## thoc-7, THO Complex (Transcription factor/nuclear export) subunit in Caenorhabditis elegans

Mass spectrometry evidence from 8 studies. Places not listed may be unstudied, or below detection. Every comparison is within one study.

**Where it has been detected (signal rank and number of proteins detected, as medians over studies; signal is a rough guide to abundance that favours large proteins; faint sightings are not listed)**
  gonad [no. 1600 of 2700 (1 study)]
  whole organism [no. 2400 of 5100 (3 studies, 2200 to 3100)]
  whole animal [no. 3100 of 6000 (1 study)]
  young adult [no. 3100 of 5200 (2 studies, 2900 to 3200)]

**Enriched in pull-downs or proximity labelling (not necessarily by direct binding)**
  streptavidin bead pull-downs from gravid adult Caenorhabditis elegans lysate | unmodified C RNA bait vs beads only | quantified only in unmodified C (n=3)